**LOC100522401, FAM21/CAPZIP domain-containing protein, Sus scrofa [A0A5G2QJ50]**

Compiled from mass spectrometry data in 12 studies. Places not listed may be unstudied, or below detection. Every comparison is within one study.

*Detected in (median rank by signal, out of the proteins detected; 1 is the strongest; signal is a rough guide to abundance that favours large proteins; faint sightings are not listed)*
anterior pituitary cells — #540 of 6400 (1 study)
kidney — #750 of 3300 (1 study)
caudate nucleus — #1300 of 5100 (1 study)
lung — #1600 of 6100 (1 study)
endometrium — #1500 of 5100 (1 study)
IPEC-J2 cells — #1300 of 2000 (1 study)
liver — #2200 of 5600 (1 study)
lung — #2000 of 4600 (1 study)
heart left ventricle — #1800 of 3500 (1 study)
cerebral cortex — #2100 of 4600 (1 study)
pituitary gland — #2900 of 6400 (1 study)
lung lower lobe — #2100 of 3200 (1 study)
granulosa cells — #2800 of 4300 (1 study)